SARS-CoV-2 nsp15 H235A endoribonuclease mutant versus wild-type virus in human alveolar type II cells, 48 hours

The SARS-CoV-2 nonstructural protein nsp15 is a uridine-specific endoribonuclease (EndoU) thought to limit the build-up of viral double-stranded RNA, which host sensors such as RIG-I, MDA5, PKR and OAS proteins detect. The H235A substitution removes a catalytic histidine and inactivates the enzyme. Human stem cell-derived alveolar type II cells were infected with this mutant or with wild-type virus and harvested after 48 hours.

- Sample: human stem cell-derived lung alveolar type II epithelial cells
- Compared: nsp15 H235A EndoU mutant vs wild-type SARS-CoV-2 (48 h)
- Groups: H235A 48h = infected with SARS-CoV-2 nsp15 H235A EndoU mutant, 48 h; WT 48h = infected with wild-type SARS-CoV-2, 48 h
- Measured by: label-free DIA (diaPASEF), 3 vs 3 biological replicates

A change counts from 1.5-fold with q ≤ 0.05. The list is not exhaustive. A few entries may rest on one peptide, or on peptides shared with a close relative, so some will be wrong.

Of 5907 proteins tested, 36 were higher and 1 lower in “H235A 48h” than in “WT 48h”.

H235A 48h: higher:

| gene name | protein id | protein name | factor |
| --- | --- | --- | --- |
| MT2A | P02795 | Metallothionein-2 | 7.1× |
| IFIT2 | P09913 | Interferon-induced protein with tetratricopeptide repeats 2 | 5.7× |
| IFIT1 | P09914 | Antiviral innate immune response effector IFIT1 | 5× |
| MX1 | P20591 | Interferon-induced GTP-binding protein Mx1 | 5× |
| TAPBP | O15533 | Tapasin | 4.8× |
| ISG15 | P05161 | Ubiquitin-like protein ISG15 | 4.2× |
| IFIT3 | O14879 | Interferon-induced protein with tetratricopeptide repeats 3 | 4.2× |
| HLA-C | P10321 | HLA class I histocompatibility antigen, C alpha chain | 4.1× |
| TAP1 | Q03518 | Antigen peptide transporter 1 | 3.9× |
| TAP2 | Q03519 | Antigen peptide transporter 2 | 3.7× |
| UBE2L6 | O14933 | Ubiquitin/ISG15-conjugating enzyme E2 L6 | 3.5× |
| SIPA1L1 | O43166 | Signal-induced proliferation-associated 1-like protein 1 | 3.4× |
| HLA-B | P01889 | HLA class I histocompatibility antigen, B alpha chain | 3.3× |
| OAS3 | Q9Y6K5 | 2'-5'-oligoadenylate synthase 3 | 3.3× |
| ISG20 | Q96AZ6 | Interferon-stimulated gene 20 kDa protein | 3× |
| APOL2 | Q9BQE5 | Apolipoprotein L2 | 3× |
| HLA-A | P04439 | HLA class I histocompatibility antigen, A alpha chain | 2.8× |
| SP100 | P23497 | Nuclear autoantigen Sp-100 | 2.7× |
| STAT1 | P42224 | Signal transducer and activator of transcription 1-alpha/beta | 2.7× |
| CMPK2 | Q5EBM0 | UMP-CMP kinase 2, mitochondrial | 2.7× |
| WARS1 | P23381 | Tryptophan--tRNA ligase, cytoplasmic | 2.7× |
| HLA-E | P13747 | HLA class I histocompatibility antigen, alpha chain E | 2.6× |
| SAMD9 | Q5K651 | Sterile alpha motif domain-containing protein 9 | 2.5× |
| RIGI | O95786 | Antiviral innate immune response receptor RIG-I | 2.5× |
| B2M | P61769 | Beta-2-microglobulin | 2.4× |
| HELZ2 | Q9BYK8 | 3'-5' exoribonuclease HELZ2 | 2.4× |
| IFITM3 | Q01628 | Interferon-induced transmembrane protein 3 | 2.3× |
| CEACAM1 | P13688 | Cell adhesion molecule CEACAM1 | 2.2× |
| PLSCR1 | O15162 | Phospholipid scramblase 1 | 2.1× |
| TRIM22 | Q8IYM9 | E3 ubiquitin-protein ligase TRIM22 | 2.1× |
| SAMHD1 | Q9Y3Z3 | Deoxynucleoside triphosphate triphosphohydrolase SAMHD1 | 2.1× |
| OGFR | Q9NZT2 | Opioid growth factor receptor | 2× |
| PARP14 | Q460N5 | Protein mono-ADP-ribosyltransferase PARP14 | 1.9× |
| LGMN | Q99538 | Legumain | 1.9× |
| RNF213 | Q63HN8 | E3 ubiquitin-protein ligase RNF213 | 1.8× |
| PML | P29590 | Protein PML | 1.6× |

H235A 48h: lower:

| symbol | accession | protein | factor |
| --- | --- | --- | --- |
| RNF121 | Q9H920 | E3 ubiquitin ligase RNF121 | 2.4× |

The proteins higher with the mutant are dominated by interferon-stimulated genes (IFIT1, IFIT2, IFIT3, MX1, ISG15, OAS3, STAT1, RIG-I) and by the MHC class I antigen-presentation machinery (HLA-A, -B, -C, B2M, TAP1, TAP2, tapasin). This fits stronger sensing of viral double-stranded RNA when EndoU is inactive. HLA rows draw on peptides shared between alleles, so the class I entries may partly reflect other class I chains.